== Os08g0359500 – Uncharacterized protein Os08g0359500, Oryza sativa ==

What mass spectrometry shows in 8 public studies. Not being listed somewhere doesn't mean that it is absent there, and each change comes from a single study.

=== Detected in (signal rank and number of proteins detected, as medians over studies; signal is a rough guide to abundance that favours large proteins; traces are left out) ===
  leaf	rank 760 of 6200 (5 studies, 500 to 1800)
  cultured cells	rank 430 of 1900 (1 study)
  seed	rank 890 of 6000 (1 study)
  seedling	rank 800 of 4200 (1 study)
  shoot	rank 890 of 4300 (1 study)
  shoot (Oryza sativa with Rhizoctonia solani)	rank 910 of 4300 (1 study)
  leaf (Oryza sativa with Magnaporthe oryzae)	rank 1500 of 2300 (1 study)

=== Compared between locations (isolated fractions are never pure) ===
  Oryza sativa | seed vs leaf | 1.5-fold lower (n=3)